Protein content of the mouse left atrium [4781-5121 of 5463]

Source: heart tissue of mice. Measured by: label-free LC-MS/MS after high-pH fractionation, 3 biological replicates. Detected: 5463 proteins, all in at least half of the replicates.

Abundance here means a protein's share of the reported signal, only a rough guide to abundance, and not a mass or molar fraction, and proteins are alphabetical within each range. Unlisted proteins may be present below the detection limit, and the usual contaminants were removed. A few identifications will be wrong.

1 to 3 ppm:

| Gene name | Name |
| --- | --- |
| Aaas | Aladin |
| Aasdhppt | L-aminoadipate-semialdehyde dehydrogenase-phosphopantetheinyl transferase |
| Abca8b | ABC-type organic anion transporter ABCA8B |
| Acsl5 | Long-chain-fatty-acid--CoA ligase 5 |
| Aebp1 | Adipocyte enhancer-binding protein 1 |
| Agpat2 | 1-acyl-sn-glycerol-3-phosphate acyltransferase beta |
| Aida | Axin interactor, dorsalization-associated protein |
| Akap10 | A-kinase anchor protein 10, mitochondrial |
| Akap7 | A-kinase anchor protein 7 isoform gamma |
| Anapc5 | Anaphase-promoting complex subunit 5 |
| Antkmt | Adenine nucleotide translocase lysine N-methyltransferase |
| Apba3 | Amyloid-beta A4 precursor protein-binding family A member 3 |
| Arhgap12 | Rho GTPase-activating protein 12 |
| Arhgap24 | Rho GTPase activating protein 24 |
| Arhgap26 | Rho GTPase-activating protein 26 |
| Arhgef40 | Rho guanine nucleotide exchange factor 40 |
| Arhgef5 | Rho guanine nucleotide exchange factor 5 |
| Arl6 | ADP-ribosylation factor-like protein 6 |
| Ascc3 | Activating signal cointegrator 1 complex subunit 3 |
| Ash2l | Set1/Ash2 histone methyltransferase complex subunit ASH2 |
| Atf7 | Cyclic AMP-dependent transcription factor ATF-7 |
| Atf7ip | Activating transcription factor 7-interacting protein 1 |
| Atp23 | XRCC6 binding protein 1 |
| Atp2b3 | ATPase, Ca++ transporting, plasma membrane 3 |
| Atp9b | ATPase, class II, type 9B |
| Atpsckmt | ATP synthase subunit C lysine N-methyltransferase |
| Atrx | Transcriptional regulator ATRX |
| Bcas2 | Pre-mRNA-splicing factor SPF27 |
| Bloc1s3 | Biogenesis of lysosome-related organelles complex 1 subunit 3 |
| Bri3bp | BRI3-binding protein |
| C2cd2 | C2 domain-containing protein 2 |
| C2cd2l | Phospholipid transfer protein C2CD2L |
| Cadm1 | Cell adhesion molecule 1 |
| Camk2b | Calcium/calmodulin-dependent protein kinase type II subunit beta |
| Cbfb | Core-binding factor subunit beta |
| Ccdc102a | Coiled-coil domain-containing protein 102A |
| Ccdc80 | Coiled-coil domain-containing protein 80 |
| Ccdc85c | coiled-coil domain containing 85C |
| Ccdc9 | coiled-coil domain containing 9 |
| Cd2bp2 | CD2 antigen cytoplasmic tail-binding protein 2 |
| Cd99l2 | CD99 antigen-like protein 2 |
| CEFIP | Cardiac-enriched FHL2-interacting protein |
| Cend1 | Cell cycle exit and neuronal differentiation protein 1 |
| Cfhr1 | complement factor H-related 1 |
| Chst4 | carbohydrate (chondroitin 6/keratan) sulfotransferase 4 |
| Cirbp | Cold-inducible RNA-binding protein |
| Clcn3 | H(+)/Cl(-) exchange transporter 3 |
| Cnot11 | CCR4-NOT transcription complex subunit 11 |
| Cnot2 | CCR4-NOT transcription complex subunit 2 |
| Cntfr | Ciliary neurotrophic factor receptor subunit alpha |
| COA4 | Cytochrome c oxidase assembly factor 4 homolog, mitochondrial |
| Cpsf2 | Cleavage and polyadenylation specificity factor subunit 2 |
| Crebbp | CREB binding protein |
| Crtc3 | CREB-regulated transcription coactivator 3 |
| Ctrb1 | Chymotrypsinogen B |
| Cuedc1 | CUE domain-containing protein 1 |
| Cwf19l1 | CWF19-like protein 1 |
| Cyp20a1 | Cytochrome P450 20A1 |
| Cyp27a1 | Sterol 26-hydroxylase, mitochondrial |
| Dapk3 | Death-associated protein kinase 3 |
| Ddhd1 | DDHD domain containing 1 |
| Dennd1a | DENN domain-containing protein 1A |
| Dgat1 | Diacylglycerol O-acyltransferase 1 |
| Dhrs13 | Dehydrogenase/reductase SDR family member 13 |
| Dip2a | DIP2 disco-interacting protein 2 homolog A (Drosophila) |
| Dnaaf10 | Dynein axonemal assembly factor 10 |
| Dnajc1 | DnaJ homolog subfamily C member 1 |
| Dnajc15 | DnaJ (Hsp40) homolog, subfamily C, member 15 |
| Dnajc9 | DnaJ homolog subfamily C member 9 |
| Dop1b | Protein DOP1B |
| Dpf3 | Zinc finger protein DPF3 |
| Dph2 | 2-(3-amino-3-carboxypropyl)histidine synthase subunit 2 |
| Dpp8 | Dipeptidyl peptidase 8 |
| Dpyd | Dihydropyrimidine dehydrogenase [NADP(+)] |
| Dtnb | Dystrobrevin beta |
| Dus3l | dihydrouridine synthase 3-like (S. cerevisiae) |
| Dym | Dymeclin |
| Ebna1bp2 | Probable rRNA-processing protein EBP2 |
| Edc3 | Enhancer of mRNA-decapping protein 3 |
| Eef1akmt2 | EEF1A lysine methyltransferase 2 |
| Eef2k | Eukaryotic elongation factor 2 kinase |
| Eln | Elastin |
| Emilin2 | elastin microfibril interfacer 2 |
| Eml3 | Echinoderm microtubule-associated protein-like 3 |
| Enpp1 | ectonucleotide pyrophosphatase/phosphodiesterase 1 |
| ENSMUSG00000020133 | UPF0449 protein C19orf25 homolog |
| ENSMUSG00000045838 | RIKEN cDNA A430105I19 gene |
| ENSMUSG00000047613 | UPF0688 protein C1orf174 homolog |
| ENSMUSG00000071653 | Uncharacterized protein C11orf98 homolog |
| Epm2a | Laforin |
| Ermp1 | Endoplasmic reticulum metallopeptidase 1 |
| Evl | Ena/VASP-like protein |
| Exoc6b | Exocyst complex component 6B |
| Exosc7 | Exosome complex exonuclease RRP42 |
| Exosc9 | Exosome complex component RRP45 |
| F8a1 | 40-kDa huntingtin-associated protein |
| Fbxo7 | F-box only protein 7 |
| Fcn1 | Ficolin-1 |
| Fem1aa/Fem1al | Protein fem-1 homolog A-A |
| Fibp | fibroblast growth factor (acidic) intracellular binding protein |
| Fkbp14 | Peptidyl-prolyl cis-trans isomerase FKBP14 |
| Fkbp1b | Peptidyl-prolyl cis-trans isomerase FKBP1B |
| Frmd5 | FERM domain-containing protein 5 |
| G6b | immunoreceptor tyrosine-based inhibitory motif (ITIM) containing platelet receptor |
| Gabpa | GA-binding protein alpha chain |
| Gamt | Guanidinoacetate N-methyltransferase |
| Gar1 | H/ACA ribonucleoprotein complex subunit 1 |
| Gba2 | Non-lysosomal glucosylceramidase |
| Gdpgp1 | GDP-D-glucose phosphorylase 1 |
| Gemin5 | Gem-associated protein 5 |
| Gkap1 | G kinase-anchoring protein 1 |
| Glipr2 | Golgi-associated plant pathogenesis-related protein 1 |
| Gp9 | Platelet glycoprotein IX |
| Gpkow | G-patch domain and KOW motifs-containing protein |
| Gpsm3 | G-protein-signaling modulator 3 |
| Grb10 | Growth factor receptor-bound protein 10 |
| Grwd1 | Glutamate-rich WD repeat-containing protein 1 |
| H2rsp | RIKEN cDNA 2200002D01 gene |
| Heatr5b | HEAT repeat-containing protein 5B |
| Hfe | Hereditary hemochromatosis protein homolog |
| Hikeshi | Protein Hikeshi |
| Hm13 | Signal peptide peptidase |
| Hmcn2 | Hemicentin-2 |
| Hsd17b7 | 3-keto-steroid reductase/17-beta-hydroxysteroid dehydrogenase 7 |
| Hykk | Hydroxylysine kinase |
| Igfbp3 | Insulin-like growth factor-binding protein 3 |
| Iglc2 | Ig lambda-2 chain C region |
| Ik | IK cytokine |
| Inf2 | inverted formin, FH2 and WH2 domain containing |
| Inpp5j | Phosphatidylinositol 4,5-bisphosphate 5-phosphatase A |
| Irak1 | interleukin-1 receptor-associated kinase 1 |
| Irs1 | insulin receptor substrate 1 |
| Itpkb | inositol 1,4,5-trisphosphate 3-kinase B |
| Iws1 | Protein IWS1 homolog |
| Josd2 | Josephin-2 |
| Kctd12b | potassium channel tetramerisation domain containing 12b |
| Khdrbs3 | KH domain-containing, RNA-binding, signal transduction-associated protein 3 |
| Kidins220 | kinase D-interacting substrate 220 |
| Kifc3 | Kinesin-like protein KIFC3 |
| Kptn | kaptin |
| Kti12 | Protein KTI12 homolog |
| Llgl2 | LLGL scribble cell polarity complex component 2 |
| Lrch1 | Leucine-rich repeat and calponin homology domain-containing protein 1 |
| Lsm14b | Protein LSM14 homolog B |
| Lyrm2 | LYR motif-containing protein 2 |
| Macroh2a2 | Core histone macro-H2A.2 |
| Maf1 | Repressor of RNA polymerase III transcription MAF1 homolog |
| Mapkap1 | Target of rapamycin complex 2 subunit MAPKAP1 |
| Mapkapk3 | MAP kinase-activated protein kinase 3 |
| Marchf5 | E3 ubiquitin-protein ligase MARCHF5 |
| Marcksl1 | MARCKS-related protein |
| Mast4 | Microtubule-associated serine/threonine-protein kinase 4 |
| Mcm3 | DNA replication licensing factor MCM3 |
| Mcm6 | DNA replication licensing factor MCM6 |
| Mepce | 7SK snRNA methylphosphate capping enzyme |
| Mettl17 | Ribosome assembly protein METTL17, mitochondrial |
| Mettl3 | methyltransferase like 3 |
| Mib1 | E3 ubiquitin-protein ligase MIB1 |
| Mical2 | [F-actin]-monooxygenase MICAL2 |
| Mlana | melan-A |
| Mlkl | Mixed lineage kinase domain-like protein |
| Morc3 | microrchidia 3 |
| Mospd2 | motile sperm domain containing 2 |
| Mrm2 | rRNA methyltransferase 2, mitochondrial |
| Mrto4 | mRNA turnover protein 4 homolog |
| Mtmr1 | myotubularin related protein 1 |
| Mtmr9 | Myotubularin-related protein 9 |
| Mvb12b | Multivesicular body subunit 12B |
| Mylk4 | myosin light chain kinase family, member 4 |
| Naa20 | N(alpha)-acetyltransferase 20, NatB catalytic subunit |
| Nat9 | Alpha/beta-tubulin-N-acetyltransferase 9 |
| Ncbp3 | Nuclear cap-binding protein subunit 3 |
| Ncdn | Neurochondrin |
| Ndrg3 | N-myc downstream regulated gene 3 |
| Ndufa4l2 | NADH dehydrogenase [ubiquinone] 1 alpha subcomplex subunit 4-like 2 |
| Nelfa | Negative elongation factor A |
| Nelfcd | negative elongation factor complex member C/D, Th1l |
| Nfxl1 | nuclear transcription factor, X-box binding-like 1 |
| Nipbl | Nipped-B-like protein |
| Noa1 | Nitric oxide-associated protein 1 |
| Nop10 | H/ACA ribonucleoprotein complex subunit 3 |
| Nop2 | NOP2 nucleolar protein |
| Nova2 | neuro-oncological ventral antigen 2 |
| Npm3 | Nucleoplasmin-3 |
| Nras | neuroblastoma ras oncogene |
| Nrf1 | nuclear respiratory factor 1 |
| Ntmt1 | N-terminal Xaa-Pro-Lys N-methyltransferase 1 |
| Nucks1 | Nuclear ubiquitous casein and cyclin-dependent kinase substrate 1 |
| Nudt18 | 8-oxo-dGDP phosphatase NUDT18 |
| Nup43 | Nucleoporin Nup43 |
| P3h3 | Prolyl 3-hydroxylase 3 |
| Parp14 | Protein mono-ADP-ribosyltransferase PARP14 |
| Parp9 | Protein mono-ADP-ribosyltransferase PARP9 |
| Patl1 | Protein PAT1 homolog 1 |
| Pbld2 | Phenazine biosynthesis-like domain-containing protein 2 |
| Pcbp4 | poly(rC) binding protein 4 |
| Pctp | phosphatidylcholine transfer protein |
| Pde4b | phosphodiesterase 4B, cAMP specific |
| Pde4dip | Myomegalin |
| Pex1 | Peroxisomal ATPase PEX1 |
| Pex10 | Peroxisome biogenesis factor 10 |
| Pgpep1 | Pyroglutamyl-peptidase 1 |
| Phf24 | PHD finger protein 24 |
| Pi4kb | Phosphatidylinositol 4-kinase beta |
| Pigs | GPI-anchor transamidase component PIGS |
| Pih1d1 | PIH1 domain-containing protein 1 |
| Pla2g7 | Platelet-activating factor acetylhydrolase |
| Plekha1 | Pleckstrin homology domain-containing family A member 1 |
| Plgrkt | Plasminogen receptor (KT) |
| Plxna1 | Plexin-A1 |
| Pnkd | Probable thioesterase PNKD |
| Pnmt | Phenylethanolamine N-methyltransferase |
| Pnn | pinin |
| Polr2c | DNA-directed RNA polymerase II subunit RPB3 |
| Polr2l | DNA-directed RNA polymerases I, II, and III subunit RPABC5 |
| Ppie | Peptidyl-prolyl cis-trans isomerase E |
| Ppp1r14a | Protein phosphatase 1 regulatory subunit 14A |
| Ppp1r1a | Protein phosphatase 1 regulatory subunit 1A |
| Ppp2r5b | Serine/threonine-protein phosphatase 2A 56 kDa regulatory subunit beta isoform |
| Ppp3cc | Serine/threonine-protein phosphatase 2B catalytic subunit gamma isoform |
| Ppp4r1 | protein phosphatase 4, regulatory subunit 1 |
| Ppwd1 | Peptidylprolyl isomerase domain and WD repeat-containing protein 1 |
| Prcc | papillary renal cell carcinoma (translocation-associated) |
| Psme3ip1 | PSME3-interacting protein |
| Psmg3 | Proteasome assembly chaperone 3 |
| Ptar1 | protein prenyltransferase alpha subunit repeat containing 1 |
| Pten | Phosphatidylinositol 3,4,5-trisphosphate 3-phosphatase and dual-specificity protein phosphatase PTEN |
| Ptpn14 | Tyrosine-protein phosphatase non-receptor type 14 |
| Pus1 | pseudouridine synthase 1 |
| Rab33b/Rab33a | Ras-related protein Rab-33B |
| Rab9a | Ras-related protein Rab-9A |
| Ralgps2 | Ras-specific guanine nucleotide-releasing factor RalGPS2 |
| Ranbp9 | RAN binding protein 9 |
| Rangrf | Ran guanine nucleotide release factor |
| Rapgef1 | Rap guanine nucleotide exchange factor (GEF) 1 |
| Rapgef2 | Rap guanine nucleotide exchange factor (GEF) 2 |
| Rbm4b/Rbm4 | RNA-binding protein 4B |
| Rbm5 | RNA-binding protein 5 |
| Rbp7 | Retinoid-binding protein 7 |
| Rcbtb2 | RCC1 and BTB domain-containing protein 2 |
| Rmnd5a | E3 ubiquitin-protein ligase RMND5A |
| Rnaseh2c | Ribonuclease H2 subunit C |
| Rnf113a2 | ring finger protein 113A2 |
| Rnf20 | E3 ubiquitin-protein ligase BRE1A |
| Rpp30 | Ribonuclease P protein subunit p30 |
| Rprd2 | Regulation of nuclear pre-mRNA domain-containing protein 2 |
| Sap18 | Sin3-associated polypeptide 18 |
| Sash1 | SAM and SH3 domain containing 1 |
| Sat2 | Thialysine N-epsilon-acetyltransferase |
| Scarf1 | Scavenger receptor class F member 1 |
| Selenos | Selenoprotein S |
| Selenow | Selenoprotein W |
| Selp | P-selectin |
| Sema4b | Semaphorin-4B |
| Serinc1 | Serine incorporator 1 |
| Serpinb8 | Serpin B8 |
| Shc1 | SHC-transforming protein 1 |
| Sirpa | Tyrosine-protein phosphatase non-receptor type substrate 1 |
| Slc14a1 | Urea transporter 1 |
| Slc1a5 | solute carrier family 1 (neutral amino acid transporter), member 5 |
| Slc25a35 | Solute carrier family 25 member 35 |
| Slc29a1 | Equilibrative nucleoside transporter 1 |
| Slc30a1 | Proton-coupled zinc antiporter SLC30A1 |
| Slc41a3 | solute carrier family 41, member 3 |
| Slc43a1 | solute carrier family 43, member 1 |
| Smad3 | Mothers against decapentaplegic homolog 3 |
| Smg8 | Nonsense-mediated mRNA decay factor SMG8 |
| Smug1 | Single-strand selective monofunctional uracil DNA glycosylase |
| Snx8 | Sorting nexin-8 |
| Sp1 | trans-acting transcription factor 1 |
| Sp100 | nuclear antigen Sp100 |
| Sppl2a | Signal peptide peptidase-like 2A |
| Ss18 | Protein SSXT |
| Stard5 | StAR-related lipid transfer protein 5 |
| Stk25 | Serine/threonine-protein kinase 25 |
| Stn1 | CST complex subunit STN1 |
| Sulf2 | Extracellular sulfatase Sulf-2 |
| Sult1a1 | sulfotransferase family 1A, phenol-preferring, member 1 |
| Sumf2 | Inactive C-alpha-formylglycine-generating enzyme 2 |
| Susd2 | Sushi domain-containing protein 2 |
| Syt1 | Synaptotagmin-1 |
| Sytl4 | Synaptotagmin-like protein 4 |
| Tab1 | TGF-beta-activated kinase 1 and MAP3K7-binding protein 1 |
| Taf10 | Transcription initiation factor TFIID subunit 10 |
| Tbc1d22b | TBC1 domain family, member 22B |
| Tbck | TBC domain-containing protein kinase-like protein |
| Tceal3/Tceal5 | Transcription elongation factor A protein-like 3 |
| Tdrd7 | Tudor domain-containing protein 7 |
| Tead2 | Transcriptional enhancer factor TEF-4 |
| Tek | endothelial-specific receptor tyrosine kinase |
| Tesc | Calcineurin B homologous protein 3 |
| Tgfb1 | Transforming growth factor beta-1 proprotein |
| Th | Tyrosine 3-monooxygenase |
| Thoc2 | THO complex subunit 2 |
| Thoc7 | THO complex subunit 7 homolog |
| Thumpd3 | tRNA (guanine(6)-N(2))-methyltransferase THUMP3 |
| Tia1 | Cytotoxic granule associated RNA binding protein TIA1 |
| Tmem120a | Transmembrane protein 120A |
| Tmem186 | Transmembrane protein 186 |
| Tmem242 | Transmembrane protein 242 |
| Tmem87b | Transmembrane protein 87B |
| Tmem9b | Transmembrane protein 9B |
| Tnik | TRAF2 and NCK interacting kinase |
| Tomm7 | Mitochondrial import receptor subunit TOM7 homolog |
| Tpcn1 | Two pore calcium channel protein 1 |
| Trim65 | E3 ubiquitin-protein ligase TRIM65 |
| Trp53i11 | Tumor protein p53-inducible protein 11 |
| Trp53rka | RIKEN cDNA 2810408M09 gene |
| Tssc4 | U5 small nuclear ribonucleoprotein TSSC4 |
| Ttc33 | Tetratricopeptide repeat protein 33 |
| Ttl | Tubulin--tyrosine ligase |
| Tubgcp3 | Gamma-tubulin complex component 3 |
| Txlng | Gamma-taxilin |
| Ube4a | Ubiquitin conjugation factor E4 A |
| Ufsp1 | Ufm1-specific protease 1 |
| Ulk1 | unc-51 like kinase 1 |
| Ulk3 | Serine/threonine-protein kinase ULK3 |
| Upf2 | Regulator of nonsense transcripts 2 |
| Urm1 | Ubiquitin-related modifier 1 |
| Vat1l | Synaptic vesicle membrane protein VAT-1 homolog-like |
| Vezf1 | vascular endothelial zinc finger 1 |
| Vmp1 | Vacuole membrane protein 1 |
| Vti1a | Vesicle transport through interaction with t-SNAREs homolog 1A |
| Washc5 | WASH complex subunit 5 |
| Wdr41 | WD repeat domain 41 |
| Wdr45 | WD repeat domain phosphoinositide-interacting protein 4 |
| Wdr5 | WD repeat-containing protein 5 |
| Wdr91 | WD repeat-containing protein 91 |
| Wdtc1 | WD and tetratricopeptide repeats protein 1 |
| Wwc2 | Protein WWC2 |
| Xab2 | Pre-mRNA-splicing factor SYF1 |
| Yod1 | Ubiquitin thioesterase OTU1 |
| Ythdc2 | 3'-5' RNA helicase YTHDC2 |
| Zc3h18 | zinc finger CCCH-type containing 18 |
| Zfyve19 | Abscission/NoCut checkpoint regulator |
| Zfyve26 | Zinc finger FYVE domain-containing protein 26 |
| Zmat2 | Zinc finger matrin-type protein 2 |
| Znf598 | E3 ubiquitin-protein ligase ZNF598 |
| Znf830 | Zinc finger protein 830 |
| Znrd2 | Protein ZNRD2 |
| Zswim8 | Zinc finger SWIM domain-containing protein 8 |